**cold-shock DNA-binding domain-containing protein (TGGT1_320600) in Toxoplasma gondii**

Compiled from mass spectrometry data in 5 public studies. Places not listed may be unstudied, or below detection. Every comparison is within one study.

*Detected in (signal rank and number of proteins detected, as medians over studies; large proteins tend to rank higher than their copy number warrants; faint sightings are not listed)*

  cultured cells: rank 140 of 2600 (1 study)
  tachyzoites: rank 260 of 4400 (3 studies, 120 to 1500)

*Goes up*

  cultured human cells | Toxoplasma gondii infection vs uninfected | quantified only in infected (n=6)